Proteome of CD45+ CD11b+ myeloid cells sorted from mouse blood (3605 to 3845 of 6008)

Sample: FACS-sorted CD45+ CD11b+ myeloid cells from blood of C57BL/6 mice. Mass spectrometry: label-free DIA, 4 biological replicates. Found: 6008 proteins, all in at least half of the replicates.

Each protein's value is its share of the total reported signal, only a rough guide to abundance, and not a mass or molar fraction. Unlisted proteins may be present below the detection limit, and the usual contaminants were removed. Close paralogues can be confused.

Deoxyribonuclease-2-alpha (Dnase2) [P56542]: 6.2 ppm; Microtubule organization protein AKNA (Akna) [Q80VW7]: 6.2 ppm; Rap guanine nucleotide exchange factor 2 (Rapgef2) [A0A0A6YWG7]: 6.2 ppm; N-myc-interactor (Nmi) [O35309]: 6.2 ppm; DENN domain-containing protein 3 (Dennd3) [A2RT67]: 6.2 ppm; Vesicle transport protein USE1 (Use1) [Q9CQ56]: 6.2 ppm; Zinc finger C3HC-type protein 1 (Zc3hc1) [Q80YV2]: 6.2 ppm; Platelet glycoprotein V (Gp5) [Q9QZU3]: 6.2 ppm; Signal recognition particle 9 kDa protein (Srp9) [P49962]: 6.1 ppm; Mediator of RNA polymerase II transcription subunit 24 (Med24) [Q99K74]: 6.1 ppm; UV radiation resistance-associated protein (Uvrag) [Q8K245]: 6.1 ppm; U4/U6.U5 small nuclear ribonucleoprotein 27 kDa protein (Snrnp27) [Q8K194]: 6.1 ppm; Histocompatibility 2, T region locus 24 (H2-T24) [F8VQG4]: 6.1 ppm.
SURP and G-patch domain-containing protein 1 (Sugp1) [Q8CH02]: 6.1 ppm; Carbohydrate sulfotransferase 3 (Chst3) [O88199]: 6.1 ppm; Dyslexia-associated protein KIAA0319-like protein (Kiaa0319l) [Q8K135]: 6.1 ppm; Tubulin--tyrosine ligase-like protein 12 (Ttll12) [Q3UDE2]: 6.1 ppm; Glutathione hydrolase 5 proenzyme (Ggt5) [Q9Z2A9]: 6.1 ppm, detected in 3 of 4; Transcription regulator protein BACH1 (Bach1) [P97302]: 6.1 ppm; Protein unc-45 homolog A (Unc45a) [Q99KD5]: 6.1 ppm; Serine/threonine-protein phosphatase 4 regulatory subunit 1 (Ppp4r1) [Q8K2V1]: 6.1 ppm; Integrin-linked kinase-associated serine/threonine phosphatase 2C (Ilkap) [Q8R0F6]: 6 ppm; Elongation factor G, mitochondrial (Gfm1) [Q8K0D5]: 6 ppm; Upstream stimulatory factor 2 (Usf2) [Q64705]: 6 ppm; Macrophage scavenger receptor types I and II (Msr1) [P30204]: 6 ppm; Creatine kinase M-type (Ckm) [P07310]: 6 ppm.
Leukocyte immunoglobulin-like receptor subfamily B member 4A (Lilrb4a) [Q64281]: 6 ppm; Intermembrane lipid transfer protein VPS13A (Vps13a) [Q5H8C4]: 6 ppm; Activating transcription factor 7-interacting protein 1 (Atf7ip) [Q7TT18]: 6 ppm; Actin-histidine N-methyltransferase (Setd3) [Q91WC0]: 6 ppm; ADP-ribosylation factor-like protein 2 (Arl2) [Q9D0J4]: 6 ppm; Signal recognition particle receptor subunit alpha (Srpra) [Q9DBG7]: 6 ppm; Syntaxin-8 (Stx8) [O88983]: 5.9 ppm; Interferon regulatory factor 3 (Irf3) [P70671]: 5.9 ppm, detected in 3 of 4; COP9 signalosome complex subunit 7a (Cops7a) [Q9CZ04]: 5.9 ppm; Partner of Y14 and mago (Pym1) [Q8CHP5]: 5.9 ppm; Superkiller complex protein 3 (Skic3) [F8VPK0]: 5.9 ppm; Integrator complex subunit 9 (Ints9) [Q8K114]: 5.9 ppm; cAMP-dependent protein kinase catalytic subunit alpha (Prkaca) [P05132]: 5.9 ppm.
Ninein (Nin) [Q61043]: 5.9 ppm; Iron-sulfur clusters transporter ABCB7, mitochondrial (Abcb7) [Q61102]: 5.9 ppm; Cytoplasmic dynein 1 light intermediate chain 2 (Dync1li2) [Q6PDL0]: 5.9 ppm; Menin (Men1) [O88559]: 5.9 ppm; Paired immunoglobulin-like type 2 receptor beta (Pilrb) [Q2YFS2]: 5.9 ppm; Guanine nucleotide-binding protein G(I)/G(S)/G(O) subunit gamma-5 (Gng5) [Q80SZ7]: 5.9 ppm; Sodium/potassium-transporting ATPase subunit beta-1 (Atp1b1) [P14094]: 5.9 ppm; E3 ubiquitin-protein ligase RBBP6 (Rbbp6) [P97868]: 5.9 ppm; Zinc finger protein-like 1 (Zfpl1) [Q9DB43]: 5.9 ppm; Endonuclease G, mitochondrial (Endog) [O08600]: 5.9 ppm; Serine/threonine-protein phosphatase 2A 56 kDa regulatory subunit epsilon isoform (Ppp2r5e) [Q61151]: 5.9 ppm; Carbonyl reductase [NADPH] 3 (Cbr3) [Q8K354]: 5.9 ppm; Protein phosphatase 1G (Ppm1g) [Q61074]: 5.9 ppm.
Toll-like receptor 7 (Tlr7) [P58681]: 5.9 ppm; SAGA-associated factor 29 (Sgf29) [Q9DA08]: 5.9 ppm; WD repeat-containing protein 18 (Wdr18) [Q4VBE8]: 5.9 ppm; ER membrane protein complex subunit 2 (Emc2) [Q9CRD2]: 5.9 ppm; ADP-sugar pyrophosphatase (Nudt5) [Q9JKX6]: 5.9 ppm; Round spermatid basic protein 1-like (Rsbn1l) [D3Z0K6]: 5.9 ppm, detected in 3 of 4; Tax1-binding protein 1 homolog (Tax1bp1) [Q3UKC1]: 5.9 ppm; Small subunit processome component 20 homolog (Utp20) [Q5XG71]: 5.9 ppm; Galactose-1-phosphate uridylyltransferase (Galt) [Q03249]: 5.8 ppm; Inhibin beta A chain (Inhba) [Q04998]: 5.8 ppm; Origin recognition complex subunit 5 (Orc5) [Q9WUV0]: 5.8 ppm; Transmembrane protein 132E (Tmem132e) [Q6IEE6]: 5.8 ppm; Multifunctional procollagen lysine hydroxylase and glycosyltransferase LH3 (Plod3) [Q9R0E1]: 5.8 ppm.
Zinc finger protein 148 (Znf148) [Q61624]: 5.8 ppm; 2-aminomuconic semialdehyde dehydrogenase (Aldh8a1) [Q8BH00]: 5.8 ppm; T-cell-specific guanine nucleotide triphosphate-binding protein 2 (Tgtp2/Tgtp1) [Q3T9E4]: 5.8 ppm; Integrin beta-7 (Itgb7) [P26011]: 5.8 ppm; Myosin light chain kinase, smooth muscle (Mylk) [Q6PDN3]: 5.8 ppm; Ribosomal protein eL22-like 1 (Rpl22l1) [Q9D7S7]: 5.8 ppm; Transcriptional regulator QRICH1 (Qrich1) [Q3UA37]: 5.8 ppm; Aspartate--tRNA ligase, mitochondrial (Dars2) [Q8BIP0]: 5.8 ppm; Myotubularin-related protein 5 (Sbf1) [Q6ZPE2]: 5.7 ppm; Killer cell lectin-like receptor, subfamily A, member 17 (Klra17) [Q9JMA4]: 5.7 ppm; Delta(3,5)-Delta(2,4)-dienoyl-CoA isomerase, mitochondrial (Ech1) [O35459]: 5.7 ppm; Aflatoxin B1 aldehyde reductase member 2 (Akr7a2) [Q8CG76]: 5.7 ppm; Serine palmitoyltransferase 1 (Sptlc1) [O35704]: 5.7 ppm.
Dihydroxyacetone phosphate acyltransferase (Gnpat) [P98192]: 5.7 ppm; Casein kinase II subunit beta (Csnk2b) [P67871]: 5.7 ppm; SWI/SNF-related matrix-associated actin-dependent regulator of chromatin subfamily B member 1 (Smarcb1) [Q9Z0H3]: 5.7 ppm; Leucine-rich HEV glycoprotein (Lrg1) [Q91XL1]: 5.7 ppm; NADH dehydrogenase [ubiquinone] 1 beta subcomplex subunit 11, mitochondrial (Ndufb11) [O09111]: 5.7 ppm; PHD finger protein 3 (Phf3) [B2RQG2]: 5.7 ppm; Protein phosphatase 1F (Ppm1f) [Q8CGA0]: 5.7 ppm; Integrator complex subunit 4 (Ints4) [Q8CIM8]: 5.7 ppm; SEC14-like protein 2 (Sec14l2) [Q99J08]: 5.6 ppm; Docking protein 1 (Dok1) [P97465]: 5.6 ppm; F-box only protein 38 (Fbxo38) [Q8BMI0]: 5.6 ppm; Galactocerebrosidase (Galc) [P54818]: 5.6 ppm; Exocyst complex component 3 (Exoc3) [Q6KAR6]: 5.6 ppm.
Serine/threonine-protein phosphatase 2A 55 kDa regulatory subunit B delta isoform (Ppp2r2d) [Q925E7]: 5.6 ppm; Noelin (Olfm1) [O88998]: 5.6 ppm; B-lymphocyte antigen CD20 (Ms4a1) [P19437]: 5.6 ppm, detected in 2 of 4; Phosphatidylserine lipase ABHD16A (Abhd16a) [Q9Z1Q2]: 5.6 ppm; Semaphorin-3G (Sema3g) [Q4LFA9]: 5.6 ppm; Deoxynucleotidyltransferase terminal-interacting protein 2 (Dnttip2) [Q8R2M2]: 5.6 ppm; WD repeat-containing protein 48 (Wdr48) [Q8BH57]: 5.6 ppm; MAP kinase-interacting serine/threonine-protein kinase 1 (Mknk1) [O08605]: 5.6 ppm; Transmembrane protein with metallophosphoesterase domain (Tmppe) [D3Z286]: 5.6 ppm; RNA-binding protein 42 (Rbm42) [Q91V81]: 5.6 ppm; Protein ELYS (Ahctf1) [Q8CJF7]: 5.6 ppm; E3 ubiquitin-protein ligase synoviolin (Syvn1) [Q9DBY1]: 5.6 ppm; Solute carrier organic anion transporter family member 4C1 (Slco4c1) [Q8BGD4]: 5.6 ppm.
Echinoderm microtubule-associated protein-like 3 (Eml3) [Q8VC03]: 5.6 ppm; Putative protein-lysine deacylase ABHD14B (Abhd14b) [Q8VCR7]: 5.5 ppm; Proline-rich coiled-coil 2C (Prrc2c) [S4R2J9]: 5.5 ppm; NADH dehydrogenase [ubiquinone] 1 alpha subcomplex subunit 10, mitochondrial (Ndufa10) [Q99LC3]: 5.5 ppm; Integrator complex subunit 11 (Ints11) [Q9CWS4]: 5.5 ppm; Endoplasmic reticulum-Golgi intermediate compartment protein 1 (Ergic1) [Q9DC16]: 5.5 ppm; Inositol 1,4,5-triphosphate receptor associated 2 (Irag2) [G5E880]: 5.5 ppm; Zinc finger protein 512 (Znf512) [Q69Z99]: 5.5 ppm; Exosome complex component RRP4 (Exosc2) [Q8VBV3]: 5.5 ppm; BRO1 domain-containing protein BROX (Brox) [Q8K2Q7]: 5.5 ppm; Histone lysine acetyltransferase CREBBP (Crebbp) [P45481]: 5.5 ppm; WD repeat-containing protein 41 (Wdr41) [Q3UDP0]: 5.5 ppm, detected in 3 of 4; Hydroxysteroid dehydrogenase-like protein 2 (Hsdl2) [Q2TPA8]: 5.5 ppm.
General transcription factor IIH subunit 4 (Gtf2h4) [O70422]: 5.5 ppm, detected in 3 of 4; Replication factor C subunit 1 (Rfc1) [P35601]: 5.5 ppm; LIM domain and actin-binding protein 1 (Lima1) [Q9ERG0]: 5.5 ppm; Mitochondrial import receptor subunit TOM7 homolog (Tomm7) [Q9D173]: 5.5 ppm; Cell surface glycoprotein MUC18 (Mcam) [Q8R2Y2]: 5.5 ppm; Putative adenosylhomocysteinase 3 (Ahcyl2) [Q68FL4]: 5.5 ppm; Exportin-6 (Xpo6) [Q924Z6]: 5.5 ppm; Splicing factor 45 (Rbm17) [Q8JZX4]: 5.5 ppm; Hdc homolog, cell cycle regulator (Heca) [Q3V1N5]: 5.5 ppm; Bifunctional epoxide hydrolase 2 (Ephx2) [P34914]: 5.4 ppm, detected in 3 of 4; YTH domain-containing protein 1 (Ythdc1) [E9Q5K9]: 5.4 ppm; Krueppel-like factor 13 (Klf13) [Q9JJZ6]: 5.4 ppm; Acyl-coenzyme A thioesterase 11 (Acot11) [Q8VHQ9]: 5.4 ppm.
Hyccin (Hycc1) [Q6P9N1]: 5.4 ppm; pre-mRNA 3' end processing protein WDR33 (Wdr33) [Q8K4P0]: 5.4 ppm; Coiled-coil domain-containing protein 50 (Ccdc50) [Q810U5]: 5.4 ppm; Volume-regulated anion channel subunit LRRC8D (Lrrc8d) [Q8BGR2]: 5.4 ppm; Protein disulfide isomerase Creld2 (Creld2) [Q9CYA0]: 5.4 ppm; ATP-binding cassette sub-family F member 2 (Abcf2) [Q99LE6]: 5.4 ppm; Protein PRRC2A (Prrc2a) [Q7TSC1]: 5.4 ppm; Rabenosyn-5 (Rbsn) [Q80Y56]: 5.4 ppm; Vacuolar protein sorting-associated protein 16 homolog (Vps16) [G3X8X7]: 5.4 ppm; DNA repair protein complementing XP-C cells homolog (Xpc) [P51612]: 5.4 ppm; Large ribosomal subunit protein uL30-like 1 (Rpl7l1) [Q9D8M4]: 5.4 ppm; GPI-anchor transamidase component GPAA1 (Gpaa1) [Q9WTK3]: 5.4 ppm; p21-activated protein kinase-interacting protein 1 (Pak1ip1) [Q9DCE5]: 5.3 ppm.
Phosphorylase b kinase regulatory subunit beta (Phkb) [Q7TSH2]: 5.3 ppm; Adapter Sh3bgrl (Sh3bgrl) [Q9JJU8]: 5.3 ppm; Glutathione S-transferase theta-1 (Gstt1) [Q64471]: 5.3 ppm; DnaJ homolog subfamily B member 4 (Dnajb4) [Q9D832]: 5.3 ppm; LEM domain-containing protein 2 (Lemd2) [Q6DVA0]: 5.3 ppm; Serine/threonine-protein kinase MRCK beta (Cdc42bpb) [Q7TT50]: 5.3 ppm; Protein AMBP (Ambp) [Q07456]: 5.3 ppm; Mitochondrial chaperone BCS1 (Bcs1l) [Q9CZP5]: 5.3 ppm; Protein BANP (Banp) [Q8VBU8]: 5.3 ppm; Cartilage oligomeric matrix protein (Comp) [Q9R0G6]: 5.3 ppm; Large ribosomal subunit protein eL39 (Rpl39) [P62892]: 5.3 ppm; Leupaxin (Lpxn) [Q99N69]: 5.3 ppm; Isobutyryl-CoA dehydrogenase, mitochondrial (Acad8) [Q9D7B6]: 5.3 ppm.
Conserved oligomeric Golgi complex subunit 1 (Cog1) [Q9Z160]: 5.2 ppm; MICOS complex subunit Mic19 (Chchd3) [Q9CRB9]: 5.2 ppm; STE20-related kinase adapter protein alpha (Strada) [Q3UUJ4]: 5.2 ppm; VIP36-like protein (Lman2l) [P59481]: 5.2 ppm; Cysteine and glycine-rich protein 2 (Csrp2) [P97314]: 5.2 ppm; Myosin light chain 1/3, skeletal muscle isoform (Myl1/Myl3) [P05977]: 5.2 ppm; RING finger protein 214 (Rnf214) [Q8BFU3]: 5.2 ppm; HAUS augmin-like complex subunit 5 (Haus5) [Q9D786]: 5.2 ppm; Tripartite motif-containing protein 30A (Trim30a) [P15533]: 5.2 ppm; POU domain, class 2, transcription factor 1 (Pou2f1) [P25425]: 5.2 ppm; Negative elongation factor E (Nelfe) [P19426]: 5.2 ppm; Golgi phosphoprotein 3-like (Golph3l) [Q8R088]: 5.2 ppm; Sodium/hydrogen exchanger 1 (Slc9a1) [Q61165]: 5.2 ppm.
Monoglyceride lipase (Mgll) [D3YYS6]: 5.2 ppm; Phosphorylase b kinase gamma catalytic chain, liver/testis isoform (Phkg2) [Q9DB30]: 5.2 ppm; PCI domain-containing protein 2 (Pcid2) [Q8BFV2]: 5.2 ppm; eEF1A lysine and N-terminal methyltransferase (Mettl13) [Q91YR5]: 5.2 ppm; COP9 signalosome complex subunit 4 (Cops4) [O88544]: 5.2 ppm; Acetyl-coenzyme A transporter 1 (Slc33a1) [Q99J27]: 5.2 ppm; E3 ubiquitin-protein ligase UBR5 (Ubr5) [A0A2I3BQS6]: 5.1 ppm; Glutamate carboxypeptidase 2 (Folh1) [O35409]: 5.1 ppm; Widely-interspaced zinc finger motifs (Wiz) [F6ZBR8]: 5.1 ppm; Mitochondrial-processing peptidase subunit alpha (Pmpca) [Q9DC61]: 5.1 ppm; Glucose-6-phosphatase 3 (G6pc3) [Q6NSQ9]: 5.1 ppm; ATP-binding cassette sub-family F member 3 (Abcf3) [Q8K268]: 5.1 ppm; Intron Large complex component GCFC2 (Gcfc2) [Q8BKT3]: 5.1 ppm.
Dynactin subunit 3 (Dctn3) [Q9Z0Y1]: 5.1 ppm; Cyclic AMP-dependent transcription factor ATF-6 beta (Atf6b) [O35451]: 5.1 ppm; Sphingosine kinase 2 (Sphk2) [Q9JIA7]: 5.1 ppm; Phospholipid scramblase 3 (Plscr3) [Q9JIZ9]: 5.1 ppm; GTPase HRas (Hras) [Q61411]: 5.1 ppm; Peptidyl-prolyl cis-trans isomerase F, mitochondrial (Ppif) [Q99KR7]: 5.1 ppm; WD repeat-containing protein 81 (Wdr81) [Q5ND34]: 5.1 ppm; Pyruvate dehydrogenase phosphatase regulatory subunit, mitochondrial (Pdpr) [Q7TSQ8]: 5.1 ppm; Ribosome production factor 2 homolog (Rpf2) [Q9JJ80]: 5.1 ppm; Centromere protein L (Cenpl) [Q3U3S3]: 5.1 ppm; Mitogen-activated protein kinase kinase kinase 20 (Map3k20) [Q9ESL4]: 5 ppm; Phosducin-like protein 3 (Pdcl3) [Q8BVF2]: 5 ppm; Conserved oligomeric Golgi complex subunit 6 (Cog6) [Q8R3I3]: 5 ppm.
ER membrane protein complex subunit 5 (Mmgt1) [Q8K273]: 5 ppm; Lysosomal acid glucosylceramidase (Gba1) [P17439]: 5 ppm; Serine/threonine-protein phosphatase 4 catalytic subunit (Ppp4c) [P97470]: 5 ppm; 5-formyltetrahydrofolate cyclo-ligase (Mthfsl) [L7N466]: 5 ppm; Elongin-A (Eloa) [Q8CB77]: 5 ppm; High mobility group protein 20A (Hmg20a) [Q9DC33]: 5 ppm; Replication termination factor 2 (Rtf2) [Q99K95]: 5 ppm; Lymphocyte antigen 75 (Ly75) [Q60767]: 5 ppm; Phosducin-like protein (Pdcl) [Q9DBX2]: 5 ppm; Protein THEM6 (Them6) [Q80ZW2]: 5 ppm; Cotranscriptional regulator ARB2A (Arb2a) [Q3TNH5]: 5 ppm; Cytosolic phospholipase A2 gamma (Pla2g4c) [Q64GA5]: 5 ppm, detected in 2 of 4; Nuclear cap-binding protein subunit 2 (Ncbp2) [Q9CQ49]: 5 ppm.
Solute carrier family 35 member E1 (Slc35e1) [Q8CD26]: 5 ppm; Solute carrier family 35 member F6 (Slc35f6) [Q8VE96]: 5 ppm, detected in 3 of 4; N-acylneuraminate-9-phosphatase (Nanp) [Q9CPT3]: 5 ppm; G patch domain-containing protein 11 (Gpatch11) [Q3UFS4]: 5 ppm; Coiled-coil domain-containing protein 9 (Ccdc9) [Q8VC31]: 5 ppm; Grancalcin (Gca) [Q8VC88]: 5 ppm; Biglycan (Bgn) [P28653]: 5 ppm; TBC1 domain family member 5 (Tbc1d5) [Q80XQ2]: 5 ppm; Phosphatidylinositide phosphatase SAC2 (Inpp5f) [Q8CDA1]: 4.9 ppm; Splicing factor YJU2 (Yju2) [Q9D6J3]: 4.9 ppm; TraB domain-containing protein (Trabd) [Q99JY4]: 4.9 ppm; Low density lipoprotein receptor adapter protein 1 (Ldlrap1) [Q8C142]: 4.9 ppm; [histone H3]-dimethyl-L-lysine(36) demethylase (Kdm2a) [F6YRW4]: 4.9 ppm.
GTPase, IMAP family member 1 (Gimap1) [Q3TFI6]: 4.9 ppm; La-related protein 4B (Larp4b) [Q6A0A2]: 4.9 ppm; 3-ketodihydrosphingosine reductase (Kdsr) [Q6GV12]: 4.9 ppm; RNA-binding protein 7 (Rbm7) [Q9CQT2]: 4.9 ppm; Small VCP/p97-interacting protein (Svip) [Q3UZP4]: 4.9 ppm; Ubiquitin carboxyl-terminal hydrolase isozyme L3 (Uchl3) [Q9JKB1]: 4.9 ppm; Protein Daple (Ccdc88c) [Q6VGS5]: 4.9 ppm; Cytochrome P450 CYP4F16 (Cyp4f16) [Q99N17]: 4.9 ppm; Voltage-gated monoatomic cation channel TMEM109 (Tmem109) [Q3UBX0]: 4.9 ppm; Transmembrane protein 11, mitochondrial (Tmem11) [Q8BK08]: 4.9 ppm; Very-long-chain (3R)-3-hydroxyacyl-CoA dehydratase 4 (Hacd4) [A2AKM2]: 4.9 ppm; Trafficking protein particle complex subunit 2 (Trappc2) [Q9CQP2]: 4.9 ppm; Oligoribonuclease, mitochondrial (Rexo2) [Q9D8S4]: 4.9 ppm.
Exosome complex exonuclease RRP42 (Exosc7) [Q9D0M0]: 4.8 ppm; Bifunctional UDP-N-acetylglucosamine 2-epimerase/N-acetylmannosamine kinase (Gne) [Q91WG8]: 4.8 ppm; Esterase OVCA2 (Ovca2) [Q9D7E3]: 4.8 ppm, detected in 3 of 4; Importin-4 (Ipo4) [Q8VI75]: 4.8 ppm; Glycolipid transfer protein (Gltp) [Q9JL62]: 4.8 ppm; UPF0461 protein C5orf24 homolog (Q80X32): 4.8 ppm; Rho-related GTP-binding protein RhoB (Rhob) [P62746]: 4.8 ppm.